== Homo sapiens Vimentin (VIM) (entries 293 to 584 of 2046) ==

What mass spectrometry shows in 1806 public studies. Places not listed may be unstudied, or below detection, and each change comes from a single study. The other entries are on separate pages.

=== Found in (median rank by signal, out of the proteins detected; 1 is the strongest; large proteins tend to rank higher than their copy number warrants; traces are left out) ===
• CD4+ T cells  #6 of 2700 (5 studies, 2 to 11)
• HUVEC-CS cells  #9 of 5900 (1 study)
• UT-7 cells  #9 of 5900 (1 study)
• retinal pigment epithelium  #10 of 7100 (1 study)
• SD-1 cells  #9 of 5700 (1 study)
• paraganglioma  #7 of 3500 (1 study)
• epithelium overlying fibroblastic foci  #6 of 2500 (1 study)
• iPSC-derived podocytes  #7 of 3400 (1 study)
• pleura  #9 of 5500 (1 study)
• iPSC-derived cardiac cells  #10 of 6800 (1 study)
• midbrain organoids  #8 of 4400 (2 studies, 1 to 15)
• glomeruli  #3 of 610 (4 studies, 3 to 6)
• OCI-AML3 cells  #8 of 4300 (3 studies, 2 to 33)
• lung alveoli  #5 of 1700 (1 study)
• ascending colon  #6 of 2300 (1 study)
• high-grade glioma  #8 of 3500 (2 studies, 4 to 11)
• HCC38 cells  #4 of 960 (1 study)
• vestibular schwannoma  #3 of 530 (1 study)
• mammary gland  #4 of 950 (1 study)
• T cells  #8 of 3700 (7 studies, 4 to 320)
• ML-2 cells  #10 of 5800 (1 study)
• Caki-1 cells  #6 of 1700 (2 studies, 3 to 8)
• iPSC-derived retinal pigment epithelium  #12 of 7600 (1 study)
• tumor  #11 of 6200 (1 study)
• intermediate monocytes  #9 of 4100 (1 study)
• neural retina  #4 of 810 (1 study)
• OV81.2 cells  #12 of 7200 (1 study)
• colorectal tumor  #9 of 4000 (5 studies, 5 to 29)
• rectal cancer  #9 of 4000 (1 study)
• HFE145 cells  #7 of 2400 (1 study)
• synovial membrane  #12 of 7000 (1 study)
• ME-1 cells  #11 of 5800 (1 study)
• LX-2 cells  #12 of 7300 (2 studies, 5 to 20)
• A549 cells (Homo sapiens with Human adenovirus C serotype 5)  #11 of 5600 (1 study)
• oral squamous cell carcinoma  #10 of 4600 (1 study)
• cytotrophoblast progenitor cells  #8 of 2900 (1 study)
• retina  #10 of 4100 (2 studies, 8 to 11)
• T-REx-293 cells  #12 of 7100 (2 studies, 11 to 14)
• H1792 cells  #8 of 2900 (1 study)
• iPSC-derived neuronal cells  #13 of 7600 (1 study)
• CD8+ T cells  #7 of 2100 (5 studies, 1 to 26)
• embryoid bodies  #13 of 7200 (1 study)
• chorionic villus  #4 of 680 (1 study)
• tumor-associated macrophages  #10 of 4700 (2 studies, 4 to 17)
• HFFF2 cells (Homo sapiens with Human betaherpesvirus 5)  #13 of 6800 (1 study)
• endometrium  #10 of 4000 (1 study)
• mature scar  #6 of 1400 (1 study)
• alveoli  #6 of 1400 (1 study)
• exocrine pancreas parenchyma  #8 of 2500 (1 study)
• C-33 A cells  #6 of 1400 (1 study)
• medulla-derived Silk-Ovarioids  #4 of 580 (1 study)
• cortex-derived Silk-Ovarioids  #4 of 580 (1 study)
• craniopharyngioma  #10 of 3600 (1 study)
• trigeminal ganglion  #8 of 2300 (1 study)
• Mono-Mac-6 cells  #13 of 6000 (1 study)
• coronary artery  #5 of 880 (1 study)
• peripheral blood mononuclear cells  #13 of 5900 (5 studies, 1 to 58)
• intracellular in epithelial cells (Pseudomonas aeruginosa with Homo sapiens)  #11 of 4200 (1 study)
• teratoma  #10 of 3400 (1 study)
• adipocytes  #10 of 3700 (2 studies, 10 to 11)
• pluripotent stem cell-derived neurons  #11 of 4100 (1 study)
• gastric tumor tissue immune cells  #7 of 1600 (1 study)
• thyroid gland  #11 of 4000 (3 studies, 4 to 15)
• endothelial cells  #9 of 2700 (2 studies, 3 to 15)
• cultured cancer cells  #16 of 8300 (1 study)
• distal colon  #7 of 1600 (1 study)
• proximal colon  #7 of 1600 (1 study)
• fibroblastic foci  #8 of 2000 (2 studies)
• colon mucosa  #11 of 3700 (4 studies, 9 to 21)
• MFM223 and MDA-MB-231 cells  #15 of 6900 (1 study)
• iPSC-derived neural stem cells  #7 of 1500 (1 study)
• iPSC-derived neural stem cells (Homo sapiens with Dengue virus)  #7 of 1500 (1 study)
• iPSC-derived neural stem cells (Homo sapiens with Zika virus)  #7 of 1500 (1 study)
• femoral artery  #11 of 3600 (1 study)
• HK-2 cells (Homo sapiens with Severe acute respiratory syndrome coronavirus 2)  #12 of 4300 (1 study)
• limbal epithelial stem cells  #12 of 4100 (1 study)
• CFPAC-1 cells  #9 of 2300 (1 study)
• triple-negative breast cancer cells  #9 of 2300 (1 study)
• dermis  #8 of 1800 (2 studies)
• A549 cells (Homo sapiens with Influenza A virus)  #16 of 7100 (4 studies, 5 to 23)
• olfactory mucosa  #11 of 3300 (1 study)
• iPSC-derived cardioids  #13 of 4600 (1 study)
• 143B cells  #13 of 4500 (1 study)
• oral squamous cell carcinoma tissue  #8 of 1700 (1 study)
• neural stem cell spheroids  #10 of 2600 (1 study)
• skin dermal-epidermal junction  #6 of 920 (1 study)
• cartilage  #5 of 620 (1 study)
• H1975 cells  #11 of 3000 (1 study)
• adrenal gland  #16 of 6300 (3 studies, 5 to 21)
• bone marrow  #12 of 3800 (2 studies, 5 to 20)
• ileum  #12 of 3500 (1 study)
• cerebral organoids  #16 of 6100 (7 studies, 7 to 53)
• BT12 cells  #10 of 2400 (1 study)
• gingival epithelial cells  #7 of 1100 (1 study)
• SH-SY5Y cells  #18 of 7100 (14 studies, middle half 8 to 41)
• colon  #11 of 2700 (11 studies, middle half 8 to 18)
• MSTO-211H spheroids  #4 of 360 (1 study)
• HEK293T cells (Homo sapiens with Human immunodeficiency virus 2)  #6 of 820 (1 study)
• LN-18 cells  #10 of 2300 (1 study)
• low-density neutrophils  #12 of 3200 (1 study)
• iPSC-derived midbrain dopaminergic neurons  #18 of 6800 (2 studies, 2 to 33)
• SK-N-BE(2) cells (Homo sapiens with Human alphaherpesvirus 3)  #16 of 5600 (1 study)
• intervertebral disc (Homo sapiens with Mycobacterium tuberculosis)  #8 of 1400 (1 study)
• SW1990 cells  #18 of 7000 (1 study)
• QBI-293 cells  #18 of 7000 (1 study)
• skull  #14 of 4200 (2 studies, 12 to 16)
• JHOC-5 cells  #18 of 6900 (2 studies, 3 to 33)
• 293T cells (Homo sapiens with Severe acute respiratory syndrome coronavirus 2)  #19 of 7600 (1 study)
• 293T cells  #16 of 5400 (2 studies, 13 to 19)
• internal thoracic artery endothelial cells  #12 of 3000 (1 study)
• SNU-475 cells  #7 of 1000 (1 study)
• patient-derived glioblastoma cells  #14 of 4100 (1 study)
• gastric cancer cell lines  #19 of 7500 (1 study)
• NALM-6 cells  #20 of 8100 (1 study)
• myospheres  #11 of 2500 (1 study)
• KURAMOCHI cells  #16 of 5100 (1 study)
• liver metastasis  #19 of 7000 (1 study)
• olfactory bulb  #12 of 3000 (2 studies, 10 to 15)
• SCC-25 cells  #13 of 3300 (1 study)
• sural nerve  #7 of 920 (1 study)
• arterial media  #6 of 670 (1 study)
• AML cells  #18 of 6000 (3 studies, 14 to 55)
• THP-1 macrophages (Homo sapiens with Vaccinia virus)  #20 of 7200 (1 study)
• peripheral nerve  #5 of 450 (1 study)
• SU.86.86 cells  #21 of 7900 (1 study)
• colon submucosa/wall  #13 of 3000 (1 study)
• brainstem organoids  #13 of 3000 (1 study)
• anus  #12 of 2600 (1 study)
• NCI-H23 cells  #18 of 5400 (2 studies, 10 to 26)
• MM6 cells  #19 of 5900 (1 study)
• PNT1A cells  #18 of 5300 (1 study)
• thyroid  #11 of 1900 (3 studies, 8 to 29)
• skin  #10 of 1800 (16 studies, middle half 8 to 14)
• Flp-In 293 cells  #22 of 7700 (1 study)
• OVCAR-8 cells  #16 of 4100 (2 studies, 14 to 19)
• bile duct  #14 of 2800 (2 studies, 8 to 19)
• Huh7 cells  #19 of 5300 (12 studies, middle half 8 to 26)
• naive B cells  #15 of 3300 (2 studies, 11 to 19)
• mobilized peripheral blood CD34+ cells  #24 of 8300 (1 study)
• skeletal muscle organoids  #8 of 920 (1 study)
• intrahepatic cholangiocarcinoma cell lines  #14 of 2700 (1 study)
• carotid artery  #10 of 1200 (2 studies, 1 to 18)
• breast  #14 of 2600 (5 studies, 3 to 21)
• MOLT-4 cells  #20 of 5600 (2 studies, 17 to 24)
• A549 cells (Homo sapiens with Severe acute respiratory syndrome coronavirus 2)  #18 of 4100 (4 studies, 13 to 44)
• blood neutrophils  #17 of 3800 (9 studies, middle half 16 to 37)
• tonsil  #16 of 3600 (2 studies, 13 to 20)
• right atrium  #20 of 5200 (2 studies, 19 to 21)
• colorectal adenoma  #20 of 5200 (2 studies, 19 to 21)
• PC-3 cells  #20 of 5200 (11 studies, middle half 3 to 35)
• gastric tumor stroma  #11 of 1500 (1 study)
• Ewing sarcoma xenograft tumors (Homo sapiens with Mus musculus)  #21 of 5600 (1 study)
• kidney organoids  #18 of 3800 (2 studies, 13 to 22)
• HEK293 Flp-In cells  #26 of 8400 (1 study)
• pancreatic tumor epithelium  #16 of 3200 (1 study)
• A549 cells  #22 of 6200 (32 studies, middle half 13 to 40)
• dorsal subventricular zone  #8 of 770 (1 study)
• duodenum  #10 of 1300 (2 studies, 8 to 13)
• LP-1 cells  #26 of 8100 (1 study)
• THP-1 macrophages  #20 of 4800 (11 studies, middle half 12 to 36)
• vertebra  #22 of 5700 (1 study)
• A549-hACE2 cells (Homo sapiens with Severe acute respiratory syndrome coronavirus 2)  #24 of 6700 (1 study)
• frontal lobe  #16 of 3000 (1 study)
• cardiac microtissue  #17 of 3300 (1 study)
• Hep3B2.1-7 cells  #24 of 6600 (1 study)
• chorionic villi  #10 of 1100 (2 studies, 9 to 11)
• epithelial cells  #16 of 2900 (1 study)
• OPM-2 cells  #27 of 8100 (1 study)
• breast lobules  #9 of 900 (1 study)
• placenta  #12 of 1600 (3 studies, 8 to 35)
• kidney cortex  #17 of 3100 (3 studies, 10 to 51)
• tubulointerstitium  #11 of 1300 (1 study)
• terminal ileum  #12 of 1500 (1 study)
• Huh7 cells (Homo sapiens with Poliovirus)  #13 of 1800 (1 study)
• muscle-tendon tissue  #17 of 3000 (1 study)
• PC-3 and PC-3M cells  #16 of 2600 (1 study)
• iPSC-derived dopaminergic neurons  #30 of 8800 (1 study)
• cortical neurons  #15 of 2200 (1 study)
• medial ganglionic eminence  #9 of 760 (1 study)
• MM.1S cells  #24 of 5400 (7 studies, 3 to 180)
• A549-hACE2 cells  #27 of 6700 (1 study)
• appendix  #15 of 2000 (1 study)
• bone marrow plasma cells  #21 of 3900 (1 study)
• cerebellar white matter  #10 of 890 (1 study)
• honeycomb cyst airway  #20 of 3500 (1 study)
• uterosacral ligament  #10 of 870 (1 study)
• H226 cells  #19 of 3100 (1 study)
• iPSC-derived midbrain progenitor cells  #28 of 6700 (1 study)
• CD34+ bone marrow cells  #22 of 4100 (1 study)
• inner limiting membrane  #9 of 670 (1 study)
• T24 cells  #19 of 3000 (3 studies, 13 to 690)
• spinal cord  #10 of 820 (1 study)
• neutrophils  #19 of 2900 (5 studies, 6 to 29)
• WM989-A6-G3 cells  #6 of 280 (1 study)
• myoblasts  #18 of 2700 (2 studies, 1 to 36)
• lateral ganglionic eminence  #10 of 770 (1 study)
• A549 cells (Homo sapiens with Influenza B virus)  #27 of 5300 (1 study)
• CA1 region of hippocampus  #27 of 5300 (1 study)
• pancreas  #22 of 3600 (6 studies, 19 to 210)
• prostate  #19 of 2500 (5 studies, 5 to 120)
• neuroblastoma cells  #15 of 1600 (3 studies, 5 to 400)
• SIG-M5 cells  #29 of 5800 (1 study)
• kidney  #20 of 2700 (10 studies, middle half 6 to 35)
• left atrium  #28 of 5300 (1 study)
• head and neck squamous cell carcinoma tumor  #37 of 9200 (1 study)
• MEG-01 cells  #33 of 7300 (2 studies, 22 to 44)
• brain organoids (Homo sapiens with Oropouche virus)  #28 of 5200 (1 study)
• CHP-212 cells  #17 of 1900 (1 study)
• HEK293T cells (Homo sapiens with Human immunodeficiency virus 1)  #11 of 800 (1 study)
• lymph node perfusate  #15 of 1500 (1 study)
• low-grade serous ovarian carcinoma cell lines  #29 of 5500 (1 study)
• MOLM-13 cells  #30 of 5800 (3 studies, 24 to 64)
• Calu-3 cells  #34 of 7400 (2 studies, 4 to 64)
• urinary bladder  #22 of 3100 (2 studies, 10 to 34)
• hippocampal graft (Homo sapiens with Mus musculus)  #35 of 7600 (1 study)
• iPSC-derived cardiomyocytes  #28 of 4600 (8 studies, middle half 14 to 47)
• PANC-1 and stellate cell co-culture  #19 of 2200 (1 study)
• cortical plate  #21 of 2600 (1 study)
• right atrial appendage  #26 of 3900 (1 study)
• D283 Med cells  #41 of 9600 (1 study)
• MDA-MB-436 cells  #17 of 1600 (1 study)
• HEK293 cells  #31 of 5400 (53 studies, middle half 16 to 71)
• skull bone marrow  #28 of 4300 (1 study)
• KG-1 cells  #34 of 6000 (1 study)
• K562 cells  #34 of 5900 (23 studies, middle half 20 to 76)
• HFF cells infected with parasites (Toxoplasma gondii with Homo sapiens)  #28 of 4000 (1 study)
• dermal interstitial fluid  #16 of 1300 (1 study)
• skin tumor  #26 of 3500 (2 studies, 11 to 42)
• SaOS-2 cells  #33 of 5400 (2 studies, 4 to 62)
• tooth dentine  #5 of 120 (1 study)
• NT2 cells  #36 of 6100 (2 studies, 34 to 38)
• stem cell-derived cardiomyocyte aggregates  #29 of 4000 (1 study)
• meninges  #24 of 2800 (2 studies, 8 to 41)
• 3D bone model  #27 of 3300 (1 study)
• iPSC-derived skeletal muscle cells  #16 of 1200 (1 study)
• HLE-B3 cells  #32 of 4600 (1 study)
• cardiac organoids  #35 of 5200 (2 studies, 27 to 43)
• cerebral arteries  #10 of 430 (1 study)
• SUIT-2.028 cells  #21 of 1700 (1 study)
• T-ALL cells  #35 of 4800 (2 studies, 27 to 43)
• middle temporal gyrus  #29 of 3200 (1 study)
• OVSAHO cells  #36 of 5000 (1 study)
• MCF10A cells  #30 of 3400 (11 studies, middle half 14 to 63)
• perirhinal cortex  #36 of 4900 (1 study)
• Huh7 cells (Homo sapiens with Zika virus)  #22 of 1800 (1 study)
• articular cartilage  #13 of 630 (3 studies, 11 to 49)
• B cells  #28 of 2900 (3 studies, 16 to 41)
• OCI-AML5 cells  #40 of 5900 (1 study)
• liver microtissues  #19 of 1300 (1 study)
• HEK293T cells  #37 of 4900 (49 studies, middle half 16 to 82)
• A549-ACE2 cells (Homo sapiens with Severe acute respiratory syndrome coronavirus 2)  #40 of 5700 (3 studies, 26 to 85)
• bladder cancer cell lines  #37 of 4900 (1 study)
• pancreatic stellate cells  #28 of 2600 (2 studies, 3 to 52)
• seminal vesicle  #23 of 1800 (1 study)
• pelvis  #40 of 5400 (1 study)
• exocrine pancreas  #42 of 5800 (2 studies, 32 to 51)
• SCC13 cells  #36 of 4400 (1 study)
• differentiated SH-SY5Y cells  #20 of 1300 (1 study)
• Patu-T cells  #29 of 2800 (1 study)
• bone marrow stromal cells  #30 of 2800 (2 studies, 3 to 56)
• sonicate fluid  #24 of 1900 (2 studies, 9 to 40)
• A549-ACE2 cells (Homo sapiens with Severe acute respiratory syndrome-related coronavirus)  #43 of 5700 (1 study)
• IGROV1 cells  #41 of 5200 (1 study)
• gastric tumor tissue  #22 of 1500 (1 study)
• JJN-3 cells  #53 of 8400 (1 study)
• lens capsule  #15 of 680 (2 studies, 12 to 18)
• A549-ACE2 cells  #44 of 5700 (3 studies, 26 to 72)
• jaw bone  #8 of 190 (1 study)
• SW480 and SW620 cells  #36 of 3700 (1 study)
• pheochromocytoma cells  #36 of 3600 (1 study)
• KBM-7 cells  #52 of 7500 (1 study)
• MV4-11 cells  #48 of 6300 (6 studies, 34 to 2600)
• Huh7 xenograft tumor (Homo sapiens with Mus musculus)  #40 of 4400 (1 study)
• HK-2 cells  #41 of 4600 (2 studies, 8 to 74)
• LM3 cells  #44 of 5300 (1 study)
• bronchial epithelial cells  #36 of 3600 (2 studies, 23 to 50)
• double-positive cells  #46 of 5800 (1 study)
• leukocytes  #18 of 880 (1 study)
• placenta barrier model  #51 of 7000 (1 study)
• NBL-S cells  #38 of 3900 (1 study)
• induced neurons  #47 of 5900 (5 studies, 6 to 340)
• jejunum  #8 of 160 (1 study)
• diffuse intrinsic pontine glioma cells  #32 of 2600 (1 study)
• Huh7 cells (Homo sapiens with Dengue virus)  #27 of 1800 (1 study)
• pancreatic duct-like organoids  #46 of 5200 (2 studies, 44 to 47)
• intestine  #32 of 2400 (2 studies, 12 to 51)
• amnion  #30 of 2100 (1 study)
• pancreatic islets  #42 of 4100 (4 studies, 15 to 83)
• small airway  #34 of 2600 (1 study)
• left atrial appendage  #31 of 2200 (1 study)
• gingival crevicular fluid (Homo sapiens with microbial community)  #33 of 2500 (1 study)
• medulla oblongata  #36 of 2900 (1 study)